Title: Blood plasma proteome of C57BL/6J mice with systemic Candida albicans infection

Wild-type C57BL/6J mice were infected systemically with the fungus Candida albicans, which models microbial sepsis, and heparinised plasma was then collected. The study examines how sepsis reshapes neutrophil populations and which circulating factors, such as histones and cytokines, accompany this. Plasma proteins were measured by label-free data-independent acquisition.

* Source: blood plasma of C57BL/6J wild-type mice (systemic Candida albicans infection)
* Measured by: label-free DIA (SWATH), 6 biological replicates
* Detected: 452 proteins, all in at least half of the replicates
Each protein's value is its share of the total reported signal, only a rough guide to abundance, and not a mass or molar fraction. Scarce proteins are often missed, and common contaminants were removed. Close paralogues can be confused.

Alb (Albumin): 190000 ppm; Hbb-b2 (Hemoglobin subunit beta-2): 81000 ppm; Hpx (Hemopexin): 78000 ppm; Fga (Fibrinogen alpha chain): 60000 ppm; Fgg (Fibrinogen gamma chain): 53000 ppm; Hbb-bs (GLOBIN domain-containing protein): 46000 ppm; Tf (Serotransferrin): 43000 ppm; Fgb (Fibrinogen beta chain): 40000 ppm; Saa1 (Serum amyloid A-1 protein): 37000 ppm; Apoa1 (Apolipoprotein A-I): 34000 ppm; Hba (Hemoglobin subunit alpha): 33000 ppm; Saa2 (Serum amyloid A-2 protein): 30000 ppm; Hp (Haptoglobin): 19000 ppm; Pzp (Pregnancy zone protein): 17000 ppm; Itih4 (Inter alpha-trypsin inhibitor, heavy chain 4): 13000 ppm; Apoa4 (Apolipoprotein A-IV): 9900 ppm; Lrg1 (LRRCT domain-containing protein): 9500 ppm; Cp (Ceruloplasmin): 9400 ppm; Serpina3k (Serine protease inhibitor A3K): 8800 ppm; Orm2 (Alpha-1-acid glycoprotein 2): 7800 ppm; Kng1 (Kininogen-1): 7800 ppm; Orm1 (Alpha-1-acid glycoprotein 1): 7500 ppm; Lcn2 (Neutrophil gelatinase-associated lipocalin): 6800 ppm; C3 (Complement C3): 6500 ppm; Serpina1b (Alpha-1-antitrypsin 1-2): 6100 ppm; Ambp (Protein AMBP): 5600 ppm; Ahsg (Alpha-2-HS-glycoprotein): 5000 ppm; Serpina3m (Serine protease inhibitor A3M): 4700 ppm; Serpina3n (Serine protease inhibitor A3N): 4500 ppm.
Serpina1d (Alpha-1-antitrypsin 1-4): 4300 ppm; Apcs (Serum amyloid P-component): 4300 ppm; Apoe (Apolipoprotein E): 4300 ppm; A2m (Alpha-2-macroglobulin-P): 4100 ppm; Apoa2 (Apolipoprotein A-II): 4100 ppm; Gc (Vitamin D-binding protein): 4000 ppm; Ighg2b (Immunoglobulin heavy constant gamma 2B): 3600 ppm; Ighm (Immunoglobulin heavy constant mu): 3600 ppm; Ces1c (Carboxylesterase 1C): 3200 ppm; Crp (C-reactive protein): 2500 ppm; Ces1b (Carboxylic ester hydrolase): 2500 ppm; Cfh (Complement factor H): 2400 ppm; Serpina1c (Alpha-1-antitrypsin 1-3): 2400 ppm; Mug1 (Murinoglobulin-1): 2300 ppm; Itih3 (Inter-alpha-trypsin inhibitor heavy chain H3): 1900 ppm; Serpina1e (Alpha-1-antitrypsin 1-5): 1900 ppm; Gstm1 (Glutathione S-transferase Mu 1): 1700 ppm; Ca3 (Carbonic anhydrase 3): 1600 ppm; Plg (Plasminogen): 1600 ppm; Itih2 (Inter-alpha-trypsin inhibitor heavy chain H2): 1500 ppm; P01864 (Ig gamma-2A chain C region secreted form): 1500 ppm; Actb/Actg1 (Actin, cytoplasmic 1): 1500 ppm; Serpinc1 (Antithrombin-III): 1500 ppm; Igha (Immunoglobulin heavy constant alpha): 1500 ppm; Apoh (Beta-2-glycoprotein 1): 1400 ppm; Cfb (Complement factor B): 1400 ppm; Clu (Clusterin): 1400 ppm; Serpina1a/Serpina1b/Serpina1c/… (Alpha-1-antitrypsin 1-1): 1400 ppm; Ighg1 (Ig gamma-1 chain C region, membrane-bound form): 1300 ppm.
Gsn (Gelsolin): 1300 ppm; Apob (Apolipoprotein B-100): 1200 ppm; Fn1 (Fibronectin): 1200 ppm; Aldob (Fructose-bisphosphate aldolase B): 1000 ppm; Mup17/Mup2 (Major urinary protein 17): 1000 ppm; Fetub (Fetuin-B): 1000 ppm; Scgb1a1 (Uteroglobin): 1000 ppm; F2 (Prothrombin): 980 ppm; Vtn (Vitronectin): 960 ppm; Igkc (Immunoglobulin kappa constant): 950 ppm; Agt (Angiotensinogen): 850 ppm; P03987 (Ig gamma-3 chain C region): 810 ppm; Aldoa (Fructose-bisphosphate aldolase A): 760 ppm; Mdh1 (Malate dehydrogenase, cytoplasmic): 760 ppm; Hrg (Histidine-rich glycoprotein): 710 ppm; B2m (Beta-2-microglobulin): 620 ppm; Igkv6-17 (Immunoglobulin kappa chain variable 6-17): 600 ppm; Ass1 (Argininosuccinate synthase): 580 ppm; Kng2 (HMW kininogen-II): 570 ppm; Cpn2 (Carboxypeptidase N subunit 2): 560 ppm; Serping1 (Plasma protease C1 inhibitor): 560 ppm; Gpx3 (Glutathione peroxidase 3): 550 ppm; Acta2 (Actin, aortic smooth muscle): 530 ppm; Cpb2 (Carboxypeptidase B2): 490 ppm; Serpinf2 (Alpha-2-antiplasmin): 490 ppm; Qsox1 (Sulfhydryl oxidase 1): 480 ppm; Cfi (Complement factor I): 470 ppm; Inhca (Inhibitor of carbonic anhydrase): 460 ppm; Sord (Sorbitol dehydrogenase): 440 ppm.
Ldha (L-lactate dehydrogenase A chain): 440 ppm; Saa3 (Serum amyloid A-3 protein): 430 ppm; Ca2 (Carbonic anhydrase 2): 430 ppm; Afm (Afamin): 430 ppm; Cd5l (CD5 antigen-like): 430 ppm; Pkm (Pyruvate kinase PKM): 420 ppm; C4b (Complement C4-B): 420 ppm; Ckm (Creatine kinase M-type): 410 ppm; Rida (2-iminobutanoate/2-iminopropanoate deaminase): 410 ppm; C4bpa (C4b-binding protein): 410 ppm; Lcat (Phosphatidylcholine-sterol acyltransferase): 400 ppm; Apoc1 (Apolipoprotein C-I): 400 ppm; Egfr (Epidermal growth factor receptor): 400 ppm; Jchain (Immunoglobulin J chain): 380 ppm; Itih1 (Inter-alpha-trypsin inhibitor heavy chain H1): 380 ppm; Pon1 (Serum paraoxonase/arylesterase 1): 380 ppm; P01644 (Ig kappa chain V-V region HP R16.7): 370 ppm; Prg4 (Proteoglycan 4): 360 ppm; Adipoq (Adiponectin): 360 ppm; P01878 (Ig alpha chain C region): 360 ppm; Nme1/Nme2 (Nucleoside diphosphate kinase A): 350 ppm; Hspa8 (Heat shock cognate 71 kDa protein): 340 ppm; Cfd (Complement factor D): 340 ppm; Igkv1-135 (Ig-like domain-containing protein): 340 ppm; Igkv5-39 (Ig-like domain-containing protein): 330 ppm; Ighv6-3 (Ig-like domain-containing protein): 320 ppm; Gsta3 (Glutathione S-transferase A3): 320 ppm; Apod (Apolipoprotein D): 320 ppm; P01631 (Ig kappa chain V-II region 26-10): 310 ppm.
Prdx5 (Peroxiredoxin-5, mitochondrial): 300 ppm; Mif (Macrophage migration inhibitory factor): 290 ppm; Eno1 (Alpha-enolase): 290 ppm; Apoc3 (Apolipoprotein C-III): 290 ppm; Prdx2 (Peroxiredoxin-2): 280 ppm; Mbl1 (Mannose-binding protein A): 270 ppm; Igkv4-57 (Ig-like domain-containing protein): 270 ppm; Serpina6 (Corticosteroid-binding globulin): 270 ppm; Adh1 (Alcohol dehydrogenase 1): 260 ppm; Selenop (Selenoprotein P): 260 ppm; Ppia (Peptidyl-prolyl cis-trans isomerase A): 260 ppm; P06330 (Ig heavy chain V region AC38 205.12): 250 ppm; F10 (Coagulation factor X): 250 ppm; Selenbp1 (Methanethiol oxidase): 240 ppm; Saa4 (Serum amyloid A-4 protein): 240 ppm; H2-Q10 (H-2 class I histocompatibility antigen, Q10 alpha chain): 240 ppm; Klkb1 (Plasma kallikrein): 240 ppm; Eef1a1 (Elongation factor 1-alpha 1): 240 ppm; Gpx1 (Glutathione peroxidase 1): 230 ppm; Tpi1 (Triosephosphate isomerase): 230 ppm; Ighg2c (Immunoglobulin heavy constant gamma 2C): 230 ppm; Serpina10 (Protein Z-dependent protease inhibitor): 230 ppm; Fah (Fumarylacetoacetase): 230 ppm; Fbp1 (Fructose-1,6-bisphosphatase 1): 220 ppm; Cpn1 (Carboxypeptidase N catalytic chain): 220 ppm; Ldhb (L-lactate dehydrogenase B chain): 220 ppm; Pglyrp2 (N-acetylmuramoyl-L-alanine amidase): 210 ppm; Serpina3f (Serine protease inhibitor A3F): 210 ppm; Pygm (Glycogen phosphorylase, muscle form): 210 ppm.
A1bg (Alpha-1B-glycoprotein): 210 ppm; Sod1 (Superoxide dismutase [Cu-Zn]): 210 ppm; P01843 (Ig lambda-1 chain C region): 200 ppm; Akr1a1 (Aldo-keto reductase family 1 member A1): 200 ppm; Ahcy (Adenosylhomocysteinase): 190 ppm; Igfbp1 (Insulin-like growth factor-binding protein 1): 190 ppm; Idh1 (Isocitrate dehydrogenase [NADP] cytoplasmic): 190 ppm; Apoc2 (Apolipoprotein C-II): 190 ppm; Lum (Lumican): 190 ppm; Cd14 (Monocyte differentiation antigen CD14): 190 ppm; Cfp (Properdin): 180 ppm; Prdx6 (Peroxiredoxin-6): 180 ppm; F12 (Coagulation factor XII): 180 ppm; P01638 (Ig kappa chain V-V region L6): 170 ppm; Fabp4 (Fatty acid-binding protein, adipocyte): 160 ppm; Igkv8-24 (Ig-like domain-containing protein): 160 ppm; Igkv6-15 (Ig-like domain-containing protein): 160 ppm; Gm7298 (Predicted gene 7298): 160 ppm; P01796 (Ig heavy chain V-III region A4): 150 ppm; Prdx1 (Peroxiredoxin-1): 150 ppm; Igkv9-124 (Ig-like domain-containing protein): 150 ppm; Mup3 (Major urinary protein 3): 150 ppm; Gpd1 (Glycerol-3-phosphate dehydrogenase [NAD(+)], cytoplasmic): 150 ppm; Ighv4-1 (Ig-like domain-containing protein): 150 ppm; Ltf (Lactotransferrin): 150 ppm; C1qb (Complement C1q subcomponent subunit B): 150 ppm; Gapdh (Glyceraldehyde-3-phosphate dehydrogenase): 150 ppm; Txn (Thioredoxin): 150 ppm; Tkt (Transketolase): 140 ppm.
Aldh1l1 (Cytosolic 10-formyltetrahydrofolate dehydrogenase): 140 ppm; Hgd (Homogentisate 1,2-dioxygenase): 140 ppm; Ecm1 (Extracellular matrix protein 1): 140 ppm; F13a1 (Coagulation factor XIII A chain): 140 ppm; Dbi (Acyl-CoA-binding protein): 130 ppm; Pgam2 (Phosphoglycerate mutase 2): 130 ppm; Acy3 (N-acyl-aromatic-L-amino acid amidohydrolase (carboxylate-forming)): 130 ppm; Gpld1 (Phosphatidylinositol-glycan-specific phospholipase D): 130 ppm; Bhmt (Betaine--homocysteine S-methyltransferase 1): 130 ppm; F13b (Coagulation factor XIII B chain): 130 ppm; Rgn (Regucalcin): 130 ppm; Igkv12-41 (Immunoglobulin kappa chain variable 12-41): 130 ppm; Ca1 (Carbonic anhydrase 1): 130 ppm; Mup2 (Major urinary protein 2): 120 ppm; H4c1 (Histone H4): 120 ppm; C8a (Complement component C8 alpha chain): 120 ppm; Chil3 (Chitinase-like protein 3): 120 ppm; Asl (Argininosuccinate lyase): 120 ppm; C5 (Complement C5): 110 ppm; Tpm3/Tpm1 (Tropomyosin alpha-3 chain): 110 ppm; Gm43218 (Ig-like domain-containing protein): 110 ppm; Hsp90aa1/Hsp90ab1 (Heat shock protein HSP 90-alpha): 110 ppm; P01636 (Ig kappa chain V-V region MOPC 149): 110 ppm; Igkv12-46 (Ig-like domain-containing protein): 110 ppm; Fabp5 (Fatty acid-binding protein 5): 100 ppm; Spp2 (Secreted phosphoprotein 24): 100 ppm; C1qa (Complement C1q subcomponent subunit A): 100 ppm; Iglc2 (Ig lambda-2 chain C region): 100 ppm; Il1rap (Interleukin-1 receptor accessory protein): 100 ppm.
Serpinf1 (Pigment epithelium-derived factor): 98 ppm; Tuba1b/Tuba1a (Tubulin alpha-1B chain): 98 ppm; Pebp1 (Phosphatidylethanolamine-binding protein 1): 95 ppm; Amy1 (Alpha-amylase 1): 95 ppm; Pgk1 (Phosphoglycerate kinase 1): 93 ppm; Apoa5 (Apolipoprotein A-V): 92 ppm; Ttr (Transthyretin): 92 ppm; Ngp (Neutrophilic granule protein): 92 ppm; Amy2a5 (Pancreatic alpha-amylase 2a5): 91 ppm; Hao2 (2-Hydroxyacid oxidase 2): 91 ppm; C8b (Complement component C8 beta chain): 90 ppm; C2 (Complement C2): 89 ppm; Ighv1-62-2 (Ig-like domain-containing protein): 88 ppm; Arhgdia (Rho GDP-dissociation inhibitor 1): 88 ppm; Ighv5-17 (Ig-like domain-containing protein): 88 ppm; Ctsb (Cathepsin B): 88 ppm; Igkv6-13 (Ig-like domain-containing protein): 87 ppm; Pfn1 (Profilin-1): 87 ppm; Pla2g7 (Platelet-activating factor acetylhydrolase): 86 ppm; P01807 (Ig heavy chain V region X44): 85 ppm; Igkv8-28 (Ig-like domain-containing protein): 84 ppm; Igkv6-32 (Ig-like domain-containing protein): 84 ppm; Tuba4a (Tubulin alpha-4A chain): 83 ppm; Igkv9-120 (Immunoglobulin kappa chain variable 9-120): 83 ppm; C1s1 (Complement C1s-1 subcomponent): 83 ppm; C1qc (Complement C1q subcomponent subunit C): 82 ppm; Mgam (Maltase-glucoamylase): 81 ppm; C8g (Complement component C8 gamma chain): 80 ppm; Nme2 (Nucleoside diphosphate kinase B): 80 ppm.
Hspa5 (Endoplasmic reticulum chaperone BiP): 80 ppm; Lcp1 (Plastin-2): 80 ppm; H6pd (GDH/6PGL endoplasmic bifunctional protein): 80 ppm; Lbp (Lipopolysaccharide-binding protein): 79 ppm; Serpind1 (Heparin cofactor 2): 78 ppm; Aldh9a1 (4-trimethylaminobutyraldehyde dehydrogenase): 76 ppm; Cth (Cystathionine gamma-lyase): 76 ppm; Fgl1 (Fibrinogen-like protein 1): 76 ppm; C1ra (Complement C1r-A subcomponent): 75 ppm; Aco1 (Cytoplasmic aconitate hydratase): 75 ppm; Ighv6-6 (Ig-like domain-containing protein): 74 ppm; Azgp1 (Zinc-alpha-2-glycoprotein): 74 ppm; Ywhaz (14-3-3 protein zeta/delta): 73 ppm; Hgfac (Hepatocyte growth factor activator serine protease): 73 ppm; Spp1 (Osteopontin): 73 ppm; Gstp1 (Glutathione S-transferase P 1): 72 ppm; Gpi (Glucose-6-phosphate isomerase): 70 ppm; Fbln1 (Fibulin-1): 70 ppm; Psap (Prosaposin): 69 ppm; Grhpr (Glyoxylate reductase/hydroxypyruvate reductase): 69 ppm; Got1 (Aspartate aminotransferase, cytoplasmic): 68 ppm; Mpo (Myeloperoxidase): 68 ppm; C1s2/C1s1 (Complement C1s-1 subcomponent): 67 ppm; Cbr1 (Carbonyl reductase [NADPH] 1): 67 ppm; Apon (Apolipoprotein N): 67 ppm; Gm4788 (Predicted gene 4788): 66 ppm; Blvrb (Flavin reductase (NADPH)): 66 ppm; C9 (Complement component C9): 66 ppm; Me1 (NADP-dependent malic enzyme): 66 ppm.
Lyz2 (Lysozyme C-2): 65 ppm; Tkfc (Triokinase/FMN cyclase): 65 ppm; Hpd (4-hydroxyphenylpyruvate dioxygenase): 65 ppm; Khk (Ketohexokinase): 64 ppm; Igkv13-84 (Ig-like domain-containing protein): 64 ppm; Grn (Progranulin): 63 ppm; Gnmt (Glycine N-methyltransferase): 63 ppm; Retnlg (Resistin-like gamma): 63 ppm; P01630 (Ig kappa chain V-II region 7S34.1): 63 ppm; Cat (Catalase): 61 ppm; Gp1ba (Platelet glycoprotein Ib alpha chain): 60 ppm; Tubb5/Tubb4a (Tubulin beta-5 chain): 60 ppm; Eef2 (Elongation factor 2): 60 ppm; Abhd14b (Putative protein-lysine deacylase ABHD14B): 60 ppm; Cryl1 (Lambda-crystallin homolog): 59 ppm; Thbs4 (Thrombospondin-4): 59 ppm; Gss (Glutathione synthetase): 59 ppm; Tubb1 (Tubulin beta-1 chain): 59 ppm; Cst3 (Cystatin-C): 58 ppm; Qdpr (Dihydropteridine reductase): 58 ppm; Pnp (Purine nucleoside phosphorylase): 58 ppm; Pgd (6-phosphogluconate dehydrogenase, decarboxylating): 58 ppm; Fcn1 (Ficolin-1): 57 ppm; Pltp (Phospholipid transfer protein): 57 ppm; Proz (Vitamin K-dependent protein Z): 57 ppm; Pgm1 (Phosphoglucomutase-1): 57 ppm; Igkv5-48 (Immunoglobulin kappa variable 5-48): 57 ppm; Glycam1 (Glycosylation-dependent cell adhesion molecule 1): 57 ppm; Bpgm (Bisphosphoglycerate mutase): 57 ppm.
H2bc7/H2bc14/H2bc3/… (Histone H2B type 1-F/J/L): 56 ppm; Cndp2 (Cytosolic non-specific dipeptidase): 56 ppm; Pbld1 (Phenazine biosynthesis-like domain-containing protein 1): 55 ppm; Arg1 (Arginase-1): 55 ppm; Clic1 (Chloride intracellular channel protein 1): 55 ppm; Icam1 (Intercellular adhesion molecule 1): 54 ppm; Aldh8a1 (2-aminomuconic semialdehyde dehydrogenase): 54 ppm; Esd (S-formylglutathione hydrolase): 53 ppm; Igkv8-27 (Ig-like domain-containing protein): 53 ppm; Rbp4 (Retinol-binding protein 4): 53 ppm; Apom (Apolipoprotein M): 53 ppm; Lap3 (Cytosol aminopeptidase): 52 ppm; Hsp90ab1 (Heat shock protein HSP 90-beta): 51 ppm; C6 (Complement component C6): 50 ppm; Masp1 (Mannan-binding lectin serine protease 1): 50 ppm; Tagln2 (Transgelin-2): 49 ppm; Rnase4 (Ribonuclease 4): 49 ppm; Efemp1 (EGF-containing fibulin-like extracellular matrix protein 1): 48 ppm; Ighv7-1 (Ig-like domain-containing protein): 48 ppm; Sod3 (Extracellular superoxide dismutase [Cu-Zn]): 48 ppm; Pi16 (Peptidase inhibitor 16): 48 ppm; Park7 (Parkinson disease protein 7 homolog): 48 ppm; Btd (Biotinidase): 46 ppm; Rab11b/Rab11a (Ras-related protein Rab-11B): 46 ppm; Csf1r (Macrophage colony-stimulating factor 1 receptor): 46 ppm; F9 (Coagulation factor IX): 46 ppm; Acy1 (Aminoacylase-1): 45 ppm; Cdh5 (Cadherin-5): 45 ppm; Pck1 (Phosphoenolpyruvate carboxykinase, cytosolic [GTP]): 44 ppm.
Mst1 (Hepatocyte growth factor-like protein): 44 ppm; Sh3bgrl3 (SH3 domain-binding glutamic acid-rich-like protein 3): 43 ppm; H2-Q4 (Ig-like domain-containing protein): 43 ppm; Ighv5-16 (Ig-like domain-containing protein): 42 ppm; Tcn2 (Transcobalamin-2): 42 ppm; Aldh1a1 (Aldehyde dehydrogenase 1A1): 42 ppm; Bpifa2 (BPI fold-containing family A member 2): 41 ppm; Psma7 (Proteasome subunit alpha type-7): 41 ppm; Ppbp (SCY domain-containing protein): 41 ppm; Il18bp (Interleukin-18-binding protein): 41 ppm; Pros1 (Vitamin K-dependent protein S): 41 ppm; Ighv1-11 (Ig-like domain-containing protein): 41 ppm; P01750 (Ig heavy chain V region 102): 40 ppm; Wdr1 (WD repeat-containing protein 1): 40 ppm; Nid1 (Nidogen-1): 40 ppm; Vcl (Vinculin): 39 ppm; Cela1 (Chymotrypsin-like elastase family member 1): 39 ppm; MGI:1918234 (Ester hydrolase C11orf54 homolog): 38 ppm; Taldo1 (Transaldolase): 38 ppm; Apoc4 (Apolipoprotein C-IV): 37 ppm; Lifr (Leukemia inhibitory factor receptor): 37 ppm; Ctsl (Procathepsin L): 37 ppm; C7 (Complement component C7): 37 ppm; Vcam1 (Vascular cell adhesion protein 1): 36 ppm; Thbs1 (Thrombospondin-1): 36 ppm; Mbl2 (Mannose-binding protein C): 36 ppm; Masp2 (Mannan-binding lectin serine protease 2): 36 ppm; Gda (Guanine deaminase): 35 ppm; Ctla2a (Protein CTLA-2-alpha): 35 ppm.
Vwf (von Willebrand factor): 35 ppm; Chi3l1 (Chitinase-3-like protein 1): 34 ppm; Igf1 (Insulin-like growth factor 1): 34 ppm; P4hb (Protein disulfide-isomerase): 34 ppm; Ighv1-47 (Ig-like domain-containing protein): 33 ppm; Atox1 (Copper transport protein ATOX1): 33 ppm; Proc (Vitamin K-dependent protein C): 32 ppm; Cryz (Quinone oxidoreductase): 31 ppm; Pdia3 (Protein disulfide-isomerase A3): 31 ppm; Ighv3-1 (Ig-like domain-containing protein): 31 ppm; Slc4a1 (Band 3 anion transport protein): 30 ppm; Ldb3 (LIM domain-binding protein 3): 30 ppm; Gk (Glycerol kinase): 30 ppm; Cfl1 (Cofilin-1): 30 ppm; Psma4 (Proteasome subunit alpha type-4): 30 ppm; Fstl1 (Follistatin-related protein 1): 28 ppm; Ighv1-15 (Immunoglobulin heavy variable 1-15): 28 ppm; Il1rn (Interleukin-1 receptor antagonist protein): 27 ppm; Ran (GTP-binding nuclear protein Ran): 27 ppm; Serpina3c (Serine protease inhibitor A3C): 27 ppm; Eno3 (Beta-enolase): 26 ppm; Eif4a2/Eif4a1 (Eukaryotic initiation factor 4A-II): 25 ppm; Vcp (Transitional endoplasmic reticulum ATPase): 25 ppm; Msn (Moesin): 24 ppm; Man1a1 (Mannosyl-oligosaccharide 1,2-alpha-mannosidase IA): 24 ppm; Hsp90b1/Hsp90ab1 (Endoplasmin): 24 ppm; Arf3/Arf1/Arf5 (ADP-ribosylation factor 3): 23 ppm; Ubb/Ubc/Rps27a/… (Polyubiquitin-B): 22 ppm; Tmsb4x (Thymosin beta-4): 22 ppm.
Rhoa (Transforming protein RhoA): 22 ppm; Psmb6 (Proteasome subunit beta type-6): 22 ppm; Acat3 (Acetyl-Coenzyme A acetyltransferase 3): 22 ppm; Alad (Delta-aminolevulinic acid dehydratase): 22 ppm; Cpq (Carboxypeptidase Q): 22 ppm; Tpm1 (Tropomyosin alpha-1 chain): 22 ppm; Ube2n (Ubiquitin-conjugating enzyme E2 N): 22 ppm; Lta4h (Leukotriene A-4 hydrolase): 21 ppm; Uroc1 (Urocanate hydratase): 21 ppm; Igkv8-30 (Ig-like domain-containing protein): 21 ppm; Ptx3 (Pentraxin-related protein PTX3): 21 ppm; F5 (Coagulation factor V): 21 ppm; Shmt1 (Serine hydroxymethyltransferase, cytosolic): 20 ppm; Vil1 (Villin-1): 20 ppm; P01675 (Ig kappa chain V-VI region XRPC 44): 20 ppm; Gdi2 (Rab GDP dissociation inhibitor beta): 20 ppm; Myh4 (Myosin-4): 20 ppm; Mthfd1 (C-1-tetrahydrofolate synthase, cytoplasmic): 20 ppm; Aldh7a1 (Alpha-aminoadipic semialdehyde dehydrogenase): 20 ppm; Uba1 (Ubiquitin-like modifier-activating enzyme 1): 20 ppm; Ctse (Cathepsin E): 19 ppm; Mat1a (S-adenosylmethionine synthase isoform type-1): 19 ppm; Haao (3-hydroxyanthranilate 3,4-dioxygenase): 19 ppm; Psmb4 (Proteasome subunit beta type-4): 19 ppm; Ighv14-2 (Ig-like domain-containing protein): 18 ppm; Psma5 (Proteasome subunit alpha type-5): 18 ppm; Ighv1-81 (Ig-like domain-containing protein): 18 ppm; Csad (Cysteine sulfinic acid decarboxylase): 17 ppm; Igfbp3 (Insulin-like growth factor-binding protein 3): 17 ppm.
Coro1a (Coronin-1A): 17 ppm; Adh5 (Alcohol dehydrogenase class-3): 17 ppm; Abracl (Costars family protein ABRACL): 16 ppm; Clec3b (Tetranectin): 16 ppm; Psma3 (Proteasome subunit alpha type-3): 16 ppm; Serpina7 (Thyroxine-binding globulin): 16 ppm; Ighv5-9 (Ig-like domain-containing protein): 16 ppm; Ppa1 (Inorganic pyrophosphatase): 15 ppm; Cycs (Cytochrome c, somatic): 15 ppm; Hspa4 (Heat shock 70 kDa protein 4): 15 ppm; Fasn (Fatty acid synthase): 15 ppm; Reg1 (Lithostathine-1): 14 ppm; Adsl (Adenylosuccinate lyase): 14 ppm; Ighv9-3 (Ig-like domain-containing protein): 14 ppm; Lgals1 (Galectin-1): 14 ppm; F11 (Coagulation factor XI): 13 ppm; Bdh2 (Dehydrogenase/reductase SDR family member 6): 13 ppm; Psma6 (Proteasome subunit alpha type-6): 13 ppm; Cst6 (Cystatin domain-containing protein): 13 ppm; Ccl8 (C-C motif chemokine 8): 13 ppm; Obp1a (Odorant-binding protein 1a): 13 ppm; Ctsd (Cathepsin D): 12 ppm; Fh (Fumarate hydratase, mitochondrial): 12 ppm; Ppp2r1a (Serine/threonine-protein phosphatase 2A 65 kDa regulatory subunit A alpha isoform): 12 ppm; Actn4/Actn1 (Alpha-actinin-4): 12 ppm; Acp1 (Low molecular weight phosphotyrosine protein phosphatase): 12 ppm; Ces2e (Pyrethroid hydrolase Ces2e): 12 ppm; Aspdh (Aspartate dehydrogenase domain-containing protein): 11 ppm; Kyat3 (Kynurenine--oxoglutarate transaminase 3): 11 ppm.
Bche (Cholinesterase): 11 ppm; Col1a2 (Collagen alpha-2(I) chain): 11 ppm; P01787 (Ig heavy chain V regions TEPC 15/S107/HPCM1/HPCM2/HPCM3): 11 ppm; Tagln (Transgelin): 11 ppm; Ywhaq (14-3-3 protein theta): 11 ppm; Cfhr1 (Complement factor H-related 1): 10 ppm; Tfrc (Transferrin receptor protein 1): 9.9 ppm; Serpinb6 (Serpin B6): 7.9 ppm; Serpinb1a (Leukocyte elastase inhibitor A): 7.8 ppm; AI182371 (Anaphylatoxin-like domain-containing protein): 7.7 ppm; Cap1 (Adenylyl cyclase-associated protein 1): 6.9 ppm; Vim (Vimentin): 6.4 ppm; Txnrd1 (Thioredoxin reductase 1, cytoplasmic): 6.3 ppm; Ighv1-12 (Ig-like domain-containing protein): 5.8 ppm; Igfals (Insulin-like growth factor-binding protein complex acid labile subunit): 5.4 ppm; Pf4 (Platelet factor 4): 5.2 ppm; Habp2 (Factor VII-activating protease): 3.7 ppm.

Acute-phase reactants rank high: serum amyloid A-1 and A-2, haptoglobin, hemopexin, the fibrinogen chains and both alpha-1-acid glycoproteins. Neutrophil gelatinase-associated lipocalin is also prominent, consistent with neutrophil activation. Haemoglobin chains remain abundant, reflecting some haemolysis.